# Proteome of Streptococcus pneumoniae strain BHN100 grown in standard chemically defined medium (rows 1–373 of 1121)

Serotype 19F pneumococcal strain BHN100 was grown to exponential phase in a standard chemically defined medium, harvested, and lysed whole in urea–thiourea buffer for shotgun proteomics. Peptides were matched to the annotated proteome of the reference strain TIGR4, because the two clinical strains in the study lacked compatible annotations.

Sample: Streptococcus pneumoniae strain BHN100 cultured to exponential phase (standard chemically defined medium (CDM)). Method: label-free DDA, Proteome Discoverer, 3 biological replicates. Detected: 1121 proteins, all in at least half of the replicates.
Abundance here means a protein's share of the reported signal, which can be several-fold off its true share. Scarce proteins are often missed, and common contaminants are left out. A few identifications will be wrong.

1. sp_2012 glyceraldehyde-3-phosphate dehydrogenase  6%
2. eno Enolase  4.3%
3. spxB Pyruvate oxidase  2.7%
4. pgk Phosphoglycerate kinase  1.6%
5. ldh L-lactate dehydrogenase  1.6%
6. amiA Oligopeptide-binding protein AmiA  1.4%
7. sp_0897 pyruvate kinase (EC:2.7.1.4)  1.4%
8. rplE Large ribosomal subunit protein uL5  1.3%
9. rpsB Small ribosomal subunit protein uS2  1.2%
10. SP_1804 general stress protein 24  0.94%
11. rplA Large ribosomal subunit protein uL1  0.86%
12. rpsE Small ribosomal subunit protein uS5  0.85%
13. fba Fructose-bisphosphate aldolase  0.84%
14. rpsD Small ribosomal subunit protein uS4  0.84%
15. sp_0797 aminopeptidase  0.82%
16. sp_1306 glutamate dehydrogenase (EC:1.4.1.4)  0.77%
17. rpoC DNA-directed RNA polymerase subunit beta'  0.76%
18. sp_0284 PTS system mannose-specific transporter subunit IIAB  0.75%
19. lipoprotein namex821  0.74%
20. rplF Large ribosomal subunit protein uL6  0.73%
21. tkt Probable transketolase  0.72%
22. nox NADH oxidase  0.69%
23. gpmA 2,3-bisphosphoglycerate-dependent phosphoglycerate mutase  0.67%
24. sp_1666 cell division protein FtsZ  0.67%
25. serS Serine--tRNA ligase  0.66%
26. rplD Large ribosomal subunit protein uL4  0.65%
27. sp_1113 DNA-binding protein HU  0.64%
28. ply Pneumolysin  0.64%
29. sp_0375 6-phosphogluconate dehydrogenase (EC:1.1.1.44)  0.63%
30. asnA Aspartate--ammonia ligase  0.63%
31. rpoB DNA-directed RNA polymerase subunit beta  0.62%
32. rpsJ Small ribosomal subunit protein uS10  0.61%
33. tsf Elongation factor Ts  0.6%
34. atpD ATP synthase subunit beta  0.6%
35. sp_1647 endopeptidase O  0.58%
36. sp_0459 formate acetyltransferase  0.57%
37. SP_2156 SPFH_domain/Band_7_family  0.56%
38. rpsC Small ribosomal subunit protein uS3  0.56%
39. rplK Large ribosomal subunit protein uL11  0.55%
40. sp_2228 inosine 5'-monophosphate dehydrogenase (EC:1.1.1.25)  0.54%
41. rplW Large ribosomal subunit protein uL23  0.53%
42. secA1 Protein translocase subunit SecA 1  0.53%
43. rplJ Large ribosomal subunit protein uL10  0.52%
44. sp_0294 5S ribosomal protein L13  0.51%
45. rpsM Small ribosomal subunit protein uS13  0.5%
46. guaA GMP synthase [glutamine-hydrolyzing]  0.49%
47. SP_0282 PTS system mannose-specific transporter subunit IID  0.48%
48. proS Proline--tRNA ligase  0.48%
49. sp_1179 ribonucleotide-diphosphate reductase subunit alpha (EC:1.17.4.1)  0.48%
50. aliA Oligopeptide-binding protein AliA  0.46%
51. sp_1498 phosphoglucomutase  0.45%
52. sp_1119 glyceraldehyde-3-phosphate dehydrogenase  0.45%
53. ilvC Ketol-acid reductoisomerase (NADP(+))  0.45%
54. pfkA ATP-dependent 6-phosphofructokinase  0.45%
55. amiE Oligopeptide transport ATP-binding protein AmiE  0.44%
56. rpsG Small ribosomal subunit protein uS7  0.43%
57. cap4C UTP--glucose-1-phosphate uridylyltransferase  0.43%
58. SP_1872 iron-compound ABC transporter iron-compound-binding protein  0.41%
59. tpiA Triosephosphate isomerase  0.41%
60. sp_1176 phosphoenolpyruvate-protein phosphotransferase  0.39%
61. rplV Large ribosomal subunit protein uL22  0.39%
62. rplT Large ribosomal subunit protein bL20  0.39%
63. SP_1356 chlorohydrolase  0.39%
64. ppc Phosphoenolpyruvate carboxylase  0.38%
65. argS Arginine--tRNA ligase  0.38%
66. sp_0281 aminopeptidase  0.37%
67. sp_0056 adenylosuccinate lyase (EC:4.3.2.2)  0.37%
68. infB Translation initiation factor IF-2  0.37%
69. sp_1607 UDP-glucose 4-epimerase  0.36%
70. rplO Large ribosomal subunit protein uL15  0.35%
71. rplQ Large ribosomal subunit protein bL17  0.35%
72. sp_0422 3-oxoacyl-ACP synthase (EC:2.3.1.41)  0.35%
73. efp Elongation factor P  0.35%
74. rplC Large ribosomal subunit protein uL3  0.34%
75. amiF Oligopeptide transport ATP-binding protein AmiF  0.34%
76. rplR Large ribosomal subunit protein uL18  0.33%
77. rpoA DNA-directed RNA polymerase subunit alpha  0.32%
78. rpmC Large ribosomal subunit protein uL29  0.31%
79. atpA ATP synthase subunit alpha  0.31%
80. fhs Formate--tetrahydrofolate ligase  0.3%
81. rpsH Small ribosomal subunit protein uS8  0.29%
82. tyrS Tyrosine--tRNA ligase  0.29%
83. sp_1500 amino acid ABC transporter amino acid-binding protein  0.29%
84. rplI Large ribosomal subunit protein bL9  0.28%
85. sp_1177 phosphocarrier protein HPr  0.28%
86. sp_0421 3-ketoacyl-ACP reductase (EC:1.1.1.1)  0.28%
87. rplN Large ribosomal subunit protein uL14  0.28%
88. rpsF Small ribosomal subunit protein bS6  0.28%
89. gpsA Glycerol-3-phosphate dehydrogenase [NAD(P)+]  0.26%
90. sp_0681 elongation factor Tu family protein  0.26%
91. trhO tRNA uridine(34) hydroxylase  0.26%
92. rplX Large ribosomal subunit protein uL24  0.25%
93. sp_1518 conserved_hypothetical_protein  0.25%
94. SP_0443 DhaL domain-containing protein  0.25%
95. sp_1361 homoserine dehydrogenase (EC:1.1.1.3)  0.24%
96. sp_1274 licD2 protein  0.24%
97. prsA Foldase protein PrsA  0.24%
98. ftsH ATP-dependent zinc metalloprotease FtsH  0.24%
99. rpmE2 Large ribosomal subunit protein bL31B  0.24%
100. aliB Oligopeptide-binding protein AliB  0.24%
101. rpsI Small ribosomal subunit protein uS9  0.23%
102. SP_0451 Uncharacterized protein  0.23%
103. SP_0045 phosphoribosylformylglycinamidine synthase  0.23%
104. amiC Oligopeptide transport system permease protein AmiC  0.23%
105. gltX Glutamate--tRNA ligase  0.22%
106. SP_0502 glutamine synthetase, type I  0.22%
107. rpmA Large ribosomal subunit protein bL27  0.22%
108. SP_0413 aspartate kinase (EC:2.7.2.4)  0.22%
109. sp_0600 ABC transporter ATP-binding protein  0.22%
110. rpsO Small ribosomal subunit protein uS15  0.21%
111. recA Protein RecA  0.21%
112. sp_0715 lactate oxidase  0.21%
113. SP_1363 conserved_domain_protein  0.2%
114. acpP Acyl carrier protein  0.2%
115. sp_1999 catabolite control protein A  0.2%
116. rpsS Small ribosomal subunit protein uS19  0.2%
117. ezrA Septation ring formation regulator EzrA  0.2%
118. rpsK Small ribosomal subunit protein uS11  0.2%
119. SP_2055 zinc-containing alcohol dehydrogenase  0.2%
120. sp_1667 cell division protein FtsA  0.19%
121. sp_1287 signal recognition particle protein  0.19%
122. pepX Xaa-Pro dipeptidyl-peptidase  0.19%
123. ackA Acetate kinase  0.19%
124. frr Ribosome-recycling factor  0.19%
125. sp_2206 ribosomal subunit interface protein  0.19%
126. rplU Large ribosomal subunit protein bL21  0.19%
127. dapH 2,3,4,5-tetrahydropyridine-2,6-dicarboxylate N-acetyltransferase  0.19%
128. SP_1588 pyridine nucleotide-disulfide oxidoreductase  0.19%
129. purH Bifunctional purine biosynthesis protein PurH  0.19%
130. rpsL Small ribosomal subunit protein uS12  0.19%
131. sodA Superoxide dismutase [Mn]  0.18%
132. sp_1013 aspartate-semialdehyde dehydrogenase (EC:1.2.1.11)  0.18%
133. SP_1546 conserved_domain_protein  0.18%
134. SP_1700 phospho-2-dehydro-3-deoxyheptonate aldolase (EC:2.5.1.54)  0.18%
135. pstB1 Phosphate import ATP-binding protein PstB 1  0.18%
136. lysS Lysine--tRNA ligase  0.18%
137. SP_1994 aminotransferase (EC:2.6.1.2)  0.18%
138. sp_0035 aromatic amino acid aminotransferase  0.18%
139. pnp Polyribonucleotide nucleotidyltransferase  0.18%
140. adk Adenylate kinase  0.18%
141. SP_0867 ABC transporter ATP-binding protein  0.17%
142. sp_0278 aminopeptidase  0.17%
143. SP_0239 UPF0210 protein SP_0239  0.17%
144. msrAB1 Peptide methionine sulfoxide reductase MsrA/MsrB 1  0.17%
145. sp_0601 transmembrane protein Vexp3  0.17%
146. sp_1499 bacterocin transport accessory protein  0.17%
147. thioredoxin  0.17%
148. rpmD Large ribosomal subunit protein uL30  0.16%
149. rpsT Small ribosomal subunit protein bS20  0.16%
150. SP_1372 UPF0342 protein SP_1372  0.16%
151. upp Uracil phosphoribosyltransferase  0.16%
152. SP_2230 ABC transporter ATP-binding protein  0.16%
153. ppaC Probable manganese-dependent inorganic pyrophosphatase  0.16%
154. SP_1395 phosphate transport system regulatory protein PhoU  0.16%
155. SP_1161 acetoin dehydrogenase complex, E3 component, dihydrolipoamide dehydrogenase  0.15%
156. sp_0623 dipeptidase PepV  0.15%
157. purA Adenylosuccinate synthetase  0.15%
158. SP_2194 ATP-dependent Clp protease ATP-binding subunit  0.15%
159. sp_0749 branched-chain amino acid ABC transporter substrate-binding protein  0.15%
160. glyS Glycine--tRNA ligase beta subunit  0.15%
161. pyrDA Probable dihydroorotate dehydrogenase A (fumarate)  0.15%
162. sp_1284 hypothetical protein  0.15%
163. SP_0785 Uncharacterized protein  0.15%
164. rplP Large ribosomal subunit protein uL16  0.15%
165. greA Transcription elongation factor GreA  0.15%
166. glmS Glutamine--fructose-6-phosphate aminotransferase [isomerizing]  0.14%
167. sp_1180 ribonucleotide-diphosphate reductase subunit beta (EC:1.17.4.1)  0.14%
168. SP_1538 Cof family protein/peptidyl-prolyl cis-trans isomerase, cyclophilin type  0.14%
169. hisS Histidine--tRNA ligase  0.14%
170. sp_0004 GTP-dependent nucleic acid-binding protein EngD  0.14%
171. sp_0202 anaerobic ribonucleoside triphosphate reductase (EC:1.17.4.2)  0.14%
172. endonuclease namex1221  0.14%
173. gatB Aspartyl/glutamyl-tRNA(Asn/Gln) amidotransferase subunit B  0.13%
174. SP_0670 DUF3042 domain-containing protein  0.13%
175. leuS Leucine--tRNA ligase  0.13%
176. rpsR Small ribosomal subunit protein bS18  0.13%
177. ilvD Dihydroxy-acid dehydratase  0.13%
178. zwf Glucose-6-phosphate 1-dehydrogenase  0.13%
179. sp_0419 enoyl-ACP reductase  0.12%
180. rpsN Small ribosomal subunit protein uS14  0.12%
181. gyrA DNA gyrase subunit A  0.12%
182. metG Methionine--tRNA ligase  0.12%
183. pcp1 Pyrrolidone-carboxylate peptidase 1  0.12%
184. cshA DEAD-box ATP-dependent RNA helicase CshA  0.12%
185. sp_0613 metallo-beta-lactamase superfamily protein  0.12%
186. sigA RNA polymerase sigma factor SigA  0.12%
187. lepA Elongation factor 4  0.12%
188. purR Probable purine biosynthesis transcriptional regulator PurR  0.12%
189. rny Ribonuclease Y  0.11%
190. sp_0553 transcription elongation factor NusA  0.11%
191. fmt Methionyl-tRNA formyltransferase  0.11%
192. SP_1922 Probable transcriptional regulatory protein SP_1922  0.11%
193. sp_0121 metallo-beta-lactamase superfamily protein  0.11%
194. SP_1701 phospho-2-dehydro-3-deoxyheptonate aldolase (EC:2.5.1.54)  0.11%
195. pheT Phenylalanine--tRNA ligase beta subunit  0.11%
196. SP_1837 capsular polysaccharide biosynthesis protein  0.11%
197. pstB2 Phosphate import ATP-binding protein PstB 2  0.11%
198. SP_1501 amino acid ABC transporter ATP-binding protein  0.11%
199. SP_0871 intein-containing protein  0.11%
200. sp_1661 cell division protein DivIVA  0.11%
201. SP_0058 GntR family transcriptional regulator  0.11%
202. metK S-adenosylmethionine synthase  0.11%
203. rpmF Large ribosomal subunit protein bL32  0.1%
204. sp_1580 sugar ABC transporter ATP-binding protein  0.1%
205. SP_1733 protein-serine/threonine phosphatase  0.1%
206. tpx Thiol peroxidase  0.1%
207. atpG ATP synthase gamma chain  0.1%
208. sp_1978 diaminopimelate decarboxylase  0.1%
209. rpmG3 Large ribosomal subunit protein bL33C  0.1%
210. rpsQ Small ribosomal subunit protein uS17  0.1%
211. pepT Peptidase T  0.1%
212. sp_1865 glutamyl-aminopeptidase  0.1%
213. SP_0079 Trk family potassium uptake protein  0.1%
214. sp_1861 choline transporter  0.099%
215. glucokinase  0.099%
216. sp_0117 surface protein A  0.099%
217. SP_1093 Cysteine desulfurase  0.099%
218. sp_2007 transcription antitermination protein NusG  0.098%
219. SP_1032 iron-compound ABC transporter iron compound-binding protein  0.097%
220. hpt Hypoxanthine-guanine phosphoribosyltransferase  0.097%
221. amiD Oligopeptide transport system permease protein AmiD  0.097%
222. SP_0923 Cof family protein  0.097%
223. sp_1084 methionine aminopeptidase (EC:3.4.11.18)  0.094%
224. prs2 Putative ribose-phosphate pyrophosphokinase 2  0.093%
225. SP_0622 nitroreductase  0.093%
226. aroA 3-phosphoshikimate 1-carboxyvinyltransferase  0.093%
227. atpF ATP synthase subunit b  0.092%
228. SP_2102 Uncharacterized protein  0.092%
229. SP_1567 endoribonuclease L-Psp  0.091%
230. SP_1118 Pullulanase  0.09%
231. mutS2 Endonuclease MutS2  0.09%
232. SP_0415 enoyl-CoA hydratase (EC:4.2.1.17)  0.09%
233. SP_1478 aldo/keto reductase  0.089%
234. thrS Threonine--tRNA ligase  0.089%
235. cpsD Tyrosine-protein kinase CpsD  0.088%
236. rpsU Small ribosomal subunit protein bS21  0.087%
237. stkP Serine/threonine-protein kinase StkP  0.085%
238. aroC Chorismate synthase  0.085%
239. SP_1578 Methyltransferase  0.085%
240. SP_1102 Nucleoid-associated protein SP_1102  0.085%
241. SP_1551 cation transporter E1-E2 family ATPase  0.085%
242. SP_1241 amino acid ABC transporter amino acid-binding protein/permease  0.084%
243. codY Global transcriptional regulator CodY  0.084%
244. clpP ATP-dependent Clp protease proteolytic subunit  0.083%
245. sp_1244 signal recognition particle-docking protein FtsY  0.082%
246. purC Phosphoribosylaminoimidazole-succinocarboxamide synthase  0.081%
247. SP_1566 Nucleotide-binding protein SP_1566  0.081%
248. SP_0846 sugar ABC transporter ATP-binding protein  0.078%
249. sp_0450 threonine dehydratase (EC:4.3.1.19)  0.078%
250. sp_1269 choline kinase  0.077%
251. ddl D-alanine--D-alanine ligase  0.076%
252. SP_0148 ABC transporter substrate-binding protein  0.076%
253. sp_0761 DEAD/DEAH box helicase  0.076%
254. sp_2040 jag protein  0.074%
255. lytA Autolysin  0.074%
256. deoC Deoxyribose-phosphate aldolase  0.074%
257. SP_0742 DegV domain-containing protein SP_0742  0.073%
258. SP_0908 transcriptional regulator  0.073%
259. ponA Penicillin-binding protein 1A  0.073%
260. prfC Peptide chain release factor 3  0.073%
261. trpS Tryptophan--tRNA ligase  0.073%
262. sp_2066 threonine synthase (EC:4.2.3.1)  0.072%
263. SP_0636 ABC transporter ATP-binding protein  0.072%
264. SP_1394 amino acid ABC transporter amino acid-binding protein  0.071%
265. SP_0780 ATP cone domain-containing protein  0.07%
266. sp_1544 aspartate aminotransferase (EC:2.6.1.1)  0.069%
267. sp_1591 proline dipeptidase  0.069%
268. polA DNA polymerase I  0.069%
269. sp_1458 thioredoxin reductase  0.069%
270. SP_1411 Uncharacterized protein  0.069%
271. groES Co-chaperonin GroES  0.068%
272. SP_0103 capsular polysaccharide biosynthesis protein  0.068%
273. sp_0425 acetyl-CoA carboxylase biotin carboxylase subunit (EC:6.4.1.2)  0.068%
274. SP_0187 peptidase M24 family protein  0.067%
275. sp_0757 cell division ABC transporter permease FtsX  0.067%
276. metN Methionine import ATP-binding protein MetN  0.067%
277. exoA Exodeoxyribonuclease  0.066%
278. SP_0341 UPF0371 protein SP_0341  0.066%
279. sp_0445 acetolactate synthase catalytic subunit (EC:2.2.1.6)  0.065%
280. pyrG CTP synthase  0.065%
281. SP_1291 Cof family protein  0.065%
282. sp_1267 licC protein  0.065%
283. clpE ATP-dependent Clp protease ATP-binding subunit ClpE  0.065%
284. folE GTP cyclohydrolase 1  0.064%
285. apt Adenine phosphoribosyltransferase  0.064%
286. SP_2197 ABC transporter substrate-binding protein  0.062%
287. SP_1882 UPF0154 protein SP_1882  0.062%
288. murA1 UDP-N-acetylglucosamine 1-carboxyvinyltransferase 1  0.061%
289. prfA Peptide chain release factor 1  0.061%
290. def Peptide deformylase  0.06%
291. SP_1421 nicotinate phosphoribosyltransferase (EC:2.4.2.11)  0.06%
292. cpsC Capsular polysaccharide biosynthesis protein CpsC  0.06%
293. aroB 3-dehydroquinate synthase  0.06%
294. xpt Xanthine phosphoribosyltransferase  0.06%
295. deoB Phosphopentomutase  0.06%
296. sp_0599 transmembrane protein Vexp1  0.059%
297. sp_0283 PTS system mannose-specific transporter subunit IIC  0.059%
298. sp_0756 cell division ABC transporter ATP-binding protein FtsE  0.059%
299. sp_x1854 anotationx1854  0.059%
300. tarI Ribitol-5-phosphate cytidylyltransferase  0.059%
301. sp_0856 branched-chain amino acid aminotransferase (EC:2.6.1.42)  0.059%
302. clpX ATP-dependent Clp protease ATP-binding subunit ClpX  0.059%
303. SP_0770 ABC transporter ATP-binding protein  0.058%
304. ssb Single-stranded DNA-binding protein  0.058%
305. SP_1502 amino acid ABC transporter permease  0.057%
306. malX Maltooligosaccharide ABC transporter solute-binding lipoprotein  0.057%
307. SP_0861 Branched-chain amino acid aminotransferase  0.056%
308. SP_2075 ABC transporter ATP-binding protein/permease  0.055%
309. SP_0240 phosphoglycerate mutase  0.054%
310. SP_0416 MarR family transcriptional regulator  0.054%
311. SP_1926 DUF4231 domain-containing protein  0.054%
312. SP_1583 isochorismatase  0.054%
313. dapA 4-hydroxy-tetrahydrodipicolinate synthase  0.054%
314. plsX Phosphate acyltransferase  0.053%
315. dnaN Beta sliding clamp  0.053%
316. accD Acetyl-coenzyme A carboxylase carboxyl transferase subunit beta  0.053%
317. rpmB Large ribosomal subunit protein bL28  0.053%
318. sp_0420 ACP S-malonyltransferase  0.053%
319. purD Phosphoribosylamine--glycine ligase  0.053%
320. grpE Protein GrpE  0.053%
321. SP_1242 amino acid ABC transporter ATP-binding protein  0.052%
322. infC Translation initiation factor IF-3  0.052%
323. sp_2029 preprotein translocase subunit YajC  0.052%
324. SP_1296 Chorismate mutase  0.052%
325. sp_0962 lactoylglutathione lyase  0.052%
326. sp_1087 ATP-dependent DNA helicase PcrA  0.052%
327. sp_1874 ribosomal large subunit pseudouridine synthase B  0.051%
328. gmk Guanylate kinase  0.051%
329. SP_0627 Peptidase, M42 (Glutamyl aminopeptidase) family  0.051%
330. metE 5-methyltetrahydropteroyltriglutamate--homocysteine methyltransferase  0.05%
331. SP_1160 lipoate-protein ligase  0.05%
332. SP_0496 Na/Pi cotransporter II-like protein  0.05%
333. SP_0868 FeS assembly protein SufD  0.05%
334. SP_2073 ABC transporter ATP-binding protein/permease  0.05%
335. rpoY DNA-directed RNA polymerase subunit epsilon  0.05%
336. murA2 UDP-N-acetylglucosamine 1-carboxyvinyltransferase 2  0.049%
337. SP_1368 psr protein  0.049%
338. zmpB Zinc metalloprotease ZmpB  0.049%
339. SP_1462 ArsC family protein  0.049%
340. dapB 4-hydroxy-tetrahydrodipicolinate reductase  0.048%
341. SP_0678 Rhodanese domain-containing protein  0.048%
342. pstS1 Phosphate-binding protein PstS 1  0.048%
343. prs1 Ribose-phosphate pyrophosphokinase 1  0.048%
344. ndk Nucleoside diphosphate kinase  0.048%
345. SP_0442 Alkaline shock protein  0.048%
346. sp_0784 glutathione reductase (EC:1.8.1.7)  0.047%
347. SP_0287 xanthine/uracil permease  0.047%
348. SP_0149 D-Methionin-Transportsystem Substrat-bindendes Protein  0.047%
349. SP_0238 UPF0237 protein SP_0238  0.047%
350. hslO 33 kDa chaperonin  0.047%
351. SP_0919 Saccharopine dehydrogenase  0.046%
352. SP_1558 Uncharacterized protein  0.046%
353. SP_2096 N-acetyldiaminopimelate deacetylase  0.046%
354. SP_2239 serine protease  0.045%
355. mnmE tRNA modification GTPase MnmE  0.045%
356. dnaA Chromosomal replication initiator protein DnaA  0.044%
357. sp_x189 anotationx189  0.044%
358. mnmG tRNA uridine 5-carboxymethylaminomethyl modification enzyme MnmG  0.044%
359. sp_0979 oligoendopeptidase F  0.044%
360. SP_1967 endopeptidase La  0.044%
361. SP_1805 UPF0337 protein SP_1805  0.044%
362. flavodoxin  0.044%
363. rpoE Probable DNA-directed RNA polymerase subunit delta  0.043%
364. murC UDP-N-acetylmuramate--L-alanine ligase  0.043%
365. SP_1910 tRNA-binding domain-containing protein  0.043%
366. SP_0453 amino acid ABC transporter amino acid-binding protein/permease  0.043%
367. sp_1645 GTP pyrophosphokinase  0.042%
368. SP_1548 Cell shape-determining protein  0.042%
369. trpB Tryptophan synthase beta chain  0.042%
370. SP_0263 Putative zinc metalloprotease SP_0263  0.042%
371. SP_1407 HAD superfamily hydrolase  0.042%
372. trmFO Methylenetetrahydrofolate--tRNA-(uracil-5-)-methyltransferase TrmFO  0.042%
373. gpsB Cell cycle protein GpsB  0.042%

The most abundant proteins are glycolytic enzymes such as glyceraldehyde-3-phosphate dehydrogenase, enolase and phosphoglycerate kinase, together with pyruvate oxidase and lactate dehydrogenase, which fits the fermentative metabolism of this lactic acid bacterium. The oligopeptide-binding lipoproteins AmiA and AliA and the toxin pneumolysin also rank high. Proteins encoded only in BHN100 and absent from the TIGR4 reference could not be identified.